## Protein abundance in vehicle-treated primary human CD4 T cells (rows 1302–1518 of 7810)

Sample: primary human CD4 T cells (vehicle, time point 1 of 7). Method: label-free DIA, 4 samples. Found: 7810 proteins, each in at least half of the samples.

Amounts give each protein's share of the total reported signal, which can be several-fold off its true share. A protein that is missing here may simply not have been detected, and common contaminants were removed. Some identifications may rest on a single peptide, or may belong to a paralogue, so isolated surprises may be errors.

| Rank | Gene name | Accession | Protein | Share (ppm) |
| --- | --- | --- | --- | --- |
| 1302 | USP7 | Q93009 | Ubiquitin carboxyl-terminal hydrolase 7 | 110 |
| 1303 | EHD1 | Q9H4M9 | EH domain-containing protein 1 | 110 |
| 1304 | PLP2 | Q04941 | Proteolipid protein 2 | 110 |
| 1305 | IARS2 | Q9NSE4 | Isoleucine--tRNA ligase, mitochondrial | 110 |
| 1306 | SAP18 | O00422 | Histone deacetylase complex subunit SAP18 | 110 |
| 1307 | ASNS | P08243 | Asparagine synthetase [glutamine-hydrolyzing] | 110 |
| 1308 | PLPBP | O94903 | Pyridoxal phosphate homeostasis protein | 110 |
| 1309 | PRDX4 | Q13162 | Peroxiredoxin-4 | 110 |
| 1310 | LSM7 | Q9UK45 | U6 snRNA-associated Sm-like protein LSm7 | 110 |
| 1311 | TCOF1 | Q13428 | Treacle protein | 110 |
| 1312 | AHCYL2 | Q96HN2 | Adenosylhomocysteinase 3 | 110 |
| 1313 | ATXN2L | Q8WWM7 | Ataxin-2-like protein | 110 |
| 1314 | PYGB | P11216 | Glycogen phosphorylase, brain form | 110 |
| 1315 | TRIM25 | Q14258 | E3 ubiquitin/ISG15 ligase TRIM25 | 110 |
| 1316 | NUP214 | P35658 | Nuclear pore complex protein Nup214 | 110 |
| 1317 | DDX1 | Q92499 | ATP-dependent RNA helicase DDX1 | 110 |
| 1318 | NUP88 | Q99567 | Nuclear pore complex protein Nup88 | 110 |
| 1319 | MACF1 | Q9UPN3 | Microtubule-actin cross-linking factor 1, isoforms 1/2/3/4/5 | 110 |
| 1320 | SAE1 | Q9UBE0 | SUMO-activating enzyme subunit 1 | 110 |
| 1321 | EIF2A | Q9BY44 | Eukaryotic translation initiation factor 2A | 110 |
| 1322 | VBP1 | P61758 | Prefoldin subunit 3 | 110 |
| 1323 | ZRANB2 | O95218 | Zinc finger Ran-binding domain-containing protein 2 | 110 |
| 1324 | NDUFB10 | O96000 | NADH dehydrogenase [ubiquinone] 1 beta subcomplex subunit 10 | 110 |
| 1325 | DNASE2 | O00115 | Deoxyribonuclease-2-alpha | 110 |
| 1326 | PPP5C | P53041 | Serine/threonine-protein phosphatase 5 | 110 |
| 1327 | SF3A2 | Q15428 | Splicing factor 3A subunit 2 | 110 |
| 1328 | MOGS | Q13724 | Mannosyl-oligosaccharide glucosidase | 110 |
| 1329 | RGS10 | O43665 | Regulator of G-protein signaling 10 | 110 |
| 1330 | SART1 | O43290 | U4/U6.U5 tri-snRNP-associated protein 1 | 110 |
| 1331 | PPIL1 | Q9Y3C6 | Peptidyl-prolyl cis-trans isomerase-like 1 | 110 |
| 1332 | MYG1 | Q9HB07 | MYG1 exonuclease | 110 |
| 1333 | NUP98 | P52948 | Nuclear pore complex protein Nup98-Nup96 | 110 |
| 1334 | TOMM6 | Q96B49 | Mitochondrial import receptor subunit TOM6 homolog | 110 |
| 1335 | MX1 | P20591 | Interferon-induced GTP-binding protein Mx1 | 110 |
| 1336 | RAB20 | Q9NX57 | Ras-related protein Rab-20 | 110 |
| 1337 | RELA | Q04206 | Transcription factor p65 | 110 |
| 1338 | DNAJC7 | Q99615 | DnaJ homolog subfamily C member 7 | 100 |
| 1339 | TOMM40 | O96008 | Mitochondrial import receptor subunit TOM40 homolog | 100 |
| 1340 | ARF5 | P84085 | ADP-ribosylation factor 5 | 100 |
| 1341 | CMC1 | Q7Z7K0 | COX assembly mitochondrial protein homolog | 100 |
| 1342 | BAG6 | P46379 | Large proline-rich protein BAG6 | 100 |
| 1343 | PRPSAP2 | O60256 | Phosphoribosyl pyrophosphate synthase-associated protein 2 | 100 |
| 1344 | TMEM33 | P57088 | Transmembrane protein 33 | 100 |
| 1345 | EXOSC6 | Q5RKV6 | Exosome complex component MTR3 | 100 |
| 1346 | PDCD6 | O75340 | Programmed cell death protein 6 | 100 |
| 1347 | RBM17 | Q96I25 | Splicing factor 45 | 100 |
| 1348 | PAFAH1B3 | Q15102 | Platelet-activating factor acetylhydrolase IB subunit alpha1 | 100 |
| 1349 | PACS1 | Q6VY07 | Phosphofurin acidic cluster sorting protein 1 | 100 |
| 1350 | CSNK2A1 | P68400 | Casein kinase II subunit alpha | 100 |
| 1351 | NSF | P46459 | Vesicle-fusing ATPase | 100 |
| 1352 | CTNNBL1 | Q8WYA6 | Beta-catenin-like protein 1 | 100 |
| 1353 | LMNA | P02545 | Prelamin-A/C | 100 |
| 1354 | TYMS | P04818 | Thymidylate synthase | 100 |
| 1355 | NRAS | P01111 | GTPase NRas | 100 |
| 1356 | RBM8A | Q9Y5S9 | RNA-binding protein 8A | 100 |
| 1357 | EMG1 | Q92979 | Ribosomal RNA small subunit methyltransferase NEP1 | 100 |
| 1358 | GTPBP4 | Q9BZE4 | GTP-binding protein 4 | 100 |
| 1359 | TIMM44 | O43615 | Mitochondrial import inner membrane translocase subunit TIM44 | 100 |
| 1360 | UBA7 | P41226 | Ubiquitin-like modifier-activating enzyme 7 | 100 |
| 1361 | SART3 | Q15020 | Spliceosome associated factor 3, U4/U6 recycling protein | 100 |
| 1362 | TTC1 | Q99614 | Tetratricopeptide repeat protein 1 | 100 |
| 1363 | PTK2B | Q14289 | Protein-tyrosine kinase 2-beta | 100 |
| 1364 | DYNC1LI1 | Q9Y6G9 | Cytoplasmic dynein 1 light intermediate chain 1 | 100 |
| 1365 | RECQL | P46063 | ATP-dependent DNA helicase Q1 | 100 |
| 1366 | UFD1 | Q92890 | Ubiquitin recognition factor in ER-associated degradation protein 1 | 100 |
| 1367 | IK | Q13123 | Protein Red | 100 |
| 1368 | SAMM50 | Q9Y512 | Sorting and assembly machinery component 50 homolog | 100 |
| 1369 | NHP2 | Q9NX24 | H/ACA ribonucleoprotein complex subunit 2 | 100 |
| 1370 | MOB4 | Q9Y3A3 | MOB-like protein phocein | 100 |
| 1371 | CNOT1 | A5YKK6 | CCR4-NOT transcription complex subunit 1 | 100 |
| 1372 | NDUFA10 | O95299 | NADH dehydrogenase [ubiquinone] 1 alpha subcomplex subunit 10, mitochondrial | 100 |
| 1373 | OSGEP | Q9NPF4 | tRNA N6-adenosine threonylcarbamoyltransferase | 100 |
| 1374 | ECHS1 | P30084 | Enoyl-CoA hydratase, mitochondrial | 100 |
| 1375 | KPNA2 | P52292 | Importin subunit alpha-1 | 100 |
| 1376 | TRA2B | P62995 | Transformer-2 protein homolog beta | 100 |
| 1377 | CAMK2D | Q13557 | Calcium/calmodulin-dependent protein kinase type II subunit delta | 100 |
| 1378 | DDX47 | Q9H0S4 | Probable ATP-dependent RNA helicase DDX47 | 100 |
| 1379 | MRE11 | P49959 | Double-strand break repair protein MRE11 | 100 |
| 1380 | RTCA | O00442 | RNA 3'-terminal phosphate cyclase | 100 |
| 1381 | SEPHS1 | P49903 | Selenide, water dikinase 1 | 100 |
| 1382 | MTA3 | Q9BTC8 | Metastasis-associated protein MTA3 | 100 |
| 1383 | LACTB2 | Q53H82 | Endoribonuclease LACTB2 | 100 |
| 1384 | PSMD6 | Q15008 | 26S proteasome non-ATPase regulatory subunit 6 | 100 |
| 1385 | ILK | Q13418 | Scaffold protein ILK | 100 |
| 1386 | COX6C | P09669 | Cytochrome c oxidase subunit 6C | 100 |
| 1387 | PRPF4 | O43172 | U4/U6 small nuclear ribonucleoprotein Prp4 | 100 |
| 1388 | SLC25A11 | Q02978 | Mitochondrial 2-oxoglutarate/malate carrier protein | 100 |
| 1389 | HEXA | P06865 | Beta-hexosaminidase subunit alpha | 100 |
| 1390 | MYL4 | P12829 | Myosin light chain 4 | 100 |
| 1391 | CSDE1 | O75534 | Cold shock domain-containing protein E1 | 100 |
| 1392 | COA6 | Q5JTJ3 | Cytochrome c oxidase assembly factor 6 homolog | 99 |
| 1393 | PAF1 | Q8N7H5 | RNA polymerase II-associated factor 1 homolog | 99 |
| 1394 | NUP205 | Q92621 | Nuclear pore complex protein Nup205 | 99 |
| 1395 | OSBP | P22059 | Oxysterol-binding protein 1 | 99 |
| 1396 | SLC25A12 | O75746 | Electrogenic aspartate/glutamate antiporter SLC25A12, mitochondrial | 99 |
| 1397 | MPDU1 | O75352 | Mannose-P-dolichol utilization defect 1 protein | 99 |
| 1398 | TPP1 | O14773 | Tripeptidyl-peptidase 1 | 99 |
| 1399 | RGPD8 | O14715 | RANBP2-like and GRIP domain-containing protein 8 | 99 |
| 1400 | RBM12 | Q9NTZ6 | RNA-binding protein 12 | 99 |
| 1401 | ITGA4 | P13612 | Integrin alpha-4 | 99 |
| 1402 | ILKAP | Q9H0C8 | Integrin-linked kinase-associated serine/threonine phosphatase 2C | 99 |
| 1403 | CDV3 | Q9UKY7 | Protein CDV3 homolog | 99 |
| 1404 | UNC13D | Q70J99 | Protein unc-13 homolog D | 98 |
| 1405 | MLEC | Q14165 | Malectin | 98 |
| 1406 | NEK9 | Q8TD19 | Serine/threonine-protein kinase Nek9 | 98 |
| 1407 | PDCD11 | Q14690 | Protein RRP5 homolog | 98 |
| 1408 | DDX46 | Q7L014 | Probable ATP-dependent RNA helicase DDX46 | 98 |
| 1409 | NAXE | Q8NCW5 | NAD(P)H-hydrate epimerase | 98 |
| 1410 | SNRPF | P62306 | Small nuclear ribonucleoprotein F | 98 |
| 1411 | FKBP8 | Q14318 | Peptidyl-prolyl cis-trans isomerase FKBP8 | 98 |
| 1412 | CTSC | P53634 | Dipeptidyl peptidase 1 | 98 |
| 1413 | TCAF2 | A6NFQ2 | TRPM8 channel-associated factor 2 | 98 |
| 1414 | RANBP2 | P49792 | E3 SUMO-protein ligase RanBP2 | 98 |
| 1415 | MPI | P34949 | Mannose-6-phosphate isomerase | 97 |
| 1416 | PSMD8 | P48556 | 26S proteasome non-ATPase regulatory subunit 8 | 97 |
| 1417 | VKORC1 | Q9BQB6 | Vitamin K epoxide reductase complex subunit 1 | 97 |
| 1418 | SCFD1 | Q8WVM8 | Sec1 family domain-containing protein 1 | 97 |
| 1419 | IGF2R | P11717 | Cation-independent mannose-6-phosphate receptor | 97 |
| 1420 | CDC5L | Q99459 | Cell division cycle 5-like protein | 97 |
| 1421 | CSTF3 | Q12996 | Cleavage stimulation factor subunit 3 | 97 |
| 1422 | HDLBP | Q00341 | Vigilin | 97 |
| 1423 | TMX3 | Q96JJ7 | Protein disulfide-isomerase TMX3 | 97 |
| 1424 | RBM4 | Q9BWF3 | RNA-binding protein 4 | 96 |
| 1425 | IST1 | P53990 | IST1 homolog | 96 |
| 1426 | NOLC1 | Q14978 | Nucleolar and coiled-body phosphoprotein 1 | 96 |
| 1427 | MRPS22 | P82650 | Small ribosomal subunit protein mS22 | 96 |
| 1428 | AAK1 | Q2M2I8 | AP2-associated protein kinase 1 | 96 |
| 1429 | NDUFB8 | O95169 | NADH dehydrogenase [ubiquinone] 1 beta subcomplex subunit 8, mitochondrial | 95 |
| 1430 | HSD17B12 | Q53GQ0 | Very-long-chain 3-oxoacyl-CoA reductase | 95 |
| 1431 | TSFM | P43897 | Elongation factor Ts, mitochondrial | 95 |
| 1432 | SLFN5 | Q08AF3 | Schlafen family member 5 | 95 |
| 1433 | DCTPP1 | Q9H773 | dCTP pyrophosphatase 1 | 95 |
| 1434 | NUP155 | O75694 | Nuclear pore complex protein Nup155 | 95 |
| 1435 | BOLA2 | Q9H3K6 | BolA-like protein 2 | 95 |
| 1436 | LETM1 | O95202 | Mitochondrial proton/calcium exchanger protein | 94 |
| 1437 | HARS2 | P49590 | Histidine--tRNA ligase, mitochondrial | 94 |
| 1438 | AK3 | Q9UIJ7 | GTP:AMP phosphotransferase AK3, mitochondrial | 94 |
| 1439 | NUTF2 | P61970 | Nuclear transport factor 2 | 94 |
| 1440 | PAXX | Q9BUH6 | Protein PAXX | 94 |
| 1441 | MRPS23 | Q9Y3D9 | Small ribosomal subunit protein mS23 | 94 |
| 1442 | POLR2B | P30876 | DNA-directed RNA polymerase II subunit RPB2 | 94 |
| 1443 | CIAPIN1 | Q6FI81 | Anamorsin | 94 |
| 1444 | SNX6 | Q9UNH7 | Sorting nexin-6 | 94 |
| 1445 | DHFR | P00374 | Dihydrofolate reductase | 94 |
| 1446 | GMPPB | Q9Y5P6 | Mannose-1-phosphate guanylyltransferase catalytic subunit beta | 94 |
| 1447 | DTX3L | Q8TDB6 | E3 ubiquitin-protein ligase DTX3L | 94 |
| 1448 | SH3GLB1 | Q9Y371 | Endophilin-B1 | 94 |
| 1449 | SMARCA4 | P51532 | SWI/SNF-related matrix-associated actin-dependent regulator of chromatin subfamily A member 4 | 94 |
| 1450 | EPS15 | P42566 | Epidermal growth factor receptor substrate 15 | 94 |
| 1451 | ATP6V1A | P38606 | V-type proton ATPase catalytic subunit A | 93 |
| 1452 | TRAT1 | Q6PIZ9 | T-cell receptor-associated transmembrane adapter 1 | 93 |
| 1453 | TBC1D15 | Q8TC07 | TBC1 domain family member 15 | 93 |
| 1454 | RPRD1B | Q9NQG5 | Regulation of nuclear pre-mRNA domain-containing protein 1B | 93 |
| 1455 | RANBP3 | Q9H6Z4 | Ran-binding protein 3 | 93 |
| 1456 | RAB6A | P20340 | Ras-related protein Rab-6A | 93 |
| 1457 | ELMO2 | Q96JJ3 | Engulfment and cell motility protein 2 | 93 |
| 1458 | ARAP1 | Q96P48 | Arf-GAP with Rho-GAP domain, ANK repeat and PH domain-containing protein 1 | 93 |
| 1459 | PELP1 | Q8IZL8 | Proline-, glutamic acid- and leucine-rich protein 1 | 93 |
| 1460 | WASHC5 | Q12768 | WASH complex subunit 5 | 92 |
| 1461 | ACOT9 | Q9Y305 | Acyl-coenzyme A thioesterase 9, mitochondrial | 92 |
| 1462 | UNC45A | Q9H3U1 | Protein unc-45 homolog A | 92 |
| 1463 | PRPF40A | O75400 | Pre-mRNA-processing factor 40 homolog A | 92 |
| 1464 | GUSB | P08236 | Beta-glucuronidase | 92 |
| 1465 | EBNA1BP2 | Q99848 | Probable rRNA-processing protein EBP2 | 92 |
| 1466 | SNAPIN | O95295 | SNARE-associated protein Snapin | 92 |
| 1467 | GNA13 | Q14344 | Guanine nucleotide-binding protein subunit alpha-13 | 92 |
| 1468 | SH3GLB2 | Q9NR46 | Endophilin-B2 | 92 |
| 1469 | RNMT | O43148 | mRNA cap guanine-N(7) methyltransferase | 92 |
| 1470 | ATP5PF | P18859 | ATP synthase peripheral stalk subunit F6, mitochondrial | 92 |
| 1471 | TXNIP | Q9H3M7 | Thioredoxin-interacting protein | 91 |
| 1472 | HEATR1 | Q9H583 | HEAT repeat-containing protein 1 | 91 |
| 1473 | BST2 | Q10589 | Bone marrow stromal antigen 2 | 91 |
| 1474 | ZCCHC8 | Q6NZY4 | Zinc finger CCHC domain-containing protein 8 | 91 |
| 1475 | CD59 | P13987 | CD59 glycoprotein | 91 |
| 1476 | ADK | P55263 | Adenosine kinase | 91 |
| 1477 | STK26 | Q9P289 | Serine/threonine-protein kinase 26 | 91 |
| 1478 | DDX27 | Q96GQ7 | Probable ATP-dependent RNA helicase DDX27 | 90 |
| 1479 | RBM25 | P49756 | RNA-binding protein 25 | 90 |
| 1480 | MARCKSL1 | P49006 | MARCKS-related protein | 90 |
| 1481 | IGBP1 | P78318 | Immunoglobulin-binding protein 1 | 90 |
| 1482 | PDE12 | Q6L8Q7 | 2',5'-phosphodiesterase 12 | 90 |
| 1483 | ARHGAP30 | Q7Z6I6 | Rho GTPase-activating protein 30 | 90 |
| 1484 | ATP6V1C1 | P21283 | V-type proton ATPase subunit C 1 | 90 |
| 1485 | LRBA | P50851 | Lipopolysaccharide-responsive and beige-like anchor protein | 90 |
| 1486 | CRLF3 | Q8IUI8 | Cytokine receptor-like factor 3 | 90 |
| 1487 | DDRGK1 | Q96HY6 | DDRGK domain-containing protein 1 | 90 |
| 1488 | CAT | P04040 | Catalase | 90 |
| 1489 | OAS2 | P29728 | 2'-5'-oligoadenylate synthase 2 | 90 |
| 1490 | COMT | P21964 | Catechol O-methyltransferase | 90 |
| 1491 | MAP7D1 | Q3KQU3 | MAP7 domain-containing protein 1 | 90 |
| 1492 | SMARCC2 | Q8TAQ2 | SWI/SNF complex subunit SMARCC2 | 90 |
| 1493 | MSH6 | P52701 | DNA mismatch repair protein Msh6 | 89 |
| 1494 | ATP2B1 | P20020 | Plasma membrane calcium-transporting ATPase 1 | 89 |
| 1495 | GSS | P48637 | Glutathione synthetase | 89 |
| 1496 | PDAP1 | Q13442 | 28 kDa heat- and acid-stable phosphoprotein | 89 |
| 1497 | ANKRD44 | Q8N8A2 | Serine/threonine-protein phosphatase 6 regulatory ankyrin repeat subunit B | 89 |
| 1498 | CYB5B | O43169 | Cytochrome b5 type B | 89 |
| 1499 | CASP3 | P42574 | Caspase-3 | 89 |
| 1500 | DGCR6L | Q9BY27 | Protein DGCR6L | 89 |
| 1501 | ECHDC1 | Q9NTX5 | Ethylmalonyl-CoA decarboxylase | 89 |
| 1502 | RFC2 | P35250 | Replication factor C subunit 2 | 89 |
| 1503 | ELF1 | P32519 | ETS-related transcription factor Elf-1 | 89 |
| 1504 | NDUFV1 | P49821 | NADH dehydrogenase [ubiquinone] flavoprotein 1, mitochondrial | 88 |
| 1505 | IDH1 | O75874 | Isocitrate dehydrogenase [NADP] cytoplasmic | 88 |
| 1506 | ACSS1 | Q9NUB1 | Acetyl-coenzyme A synthetase 2-like, mitochondrial | 88 |
| 1507 | WBP11 | Q9Y2W2 | WW domain-binding protein 11 | 88 |
| 1508 | PDLIM1 | O00151 | PDZ and LIM domain protein 1 | 88 |
| 1509 | KCNAB2 | Q13303 | Voltage-gated potassium channel subunit beta-2 | 88 |
| 1510 | LIG1 | P18858 | DNA ligase 1 | 88 |
| 1511 | IDE | P14735 | Insulin-degrading enzyme | 88 |
| 1512 | RABL6 | Q3YEC7 | Rab-like protein 6 | 88 |
| 1513 | FRYL | O94915 | Protein furry homolog-like | 88 |
| 1514 | TMA7 | Q9Y2S6 | Translation machinery-associated protein 7 | 88 |
| 1515 | PRRC2C | Q9Y520 | Protein PRRC2C | 88 |
| 1516 | SMS | P52788 | Spermine synthase | 88 |
| 1517 | TRADD | Q15628 | Tumor necrosis factor receptor type 1-associated DEATH domain protein | 88 |
| 1518 | SYPL1 | Q16563 | Synaptophysin-like protein 1 | 88 |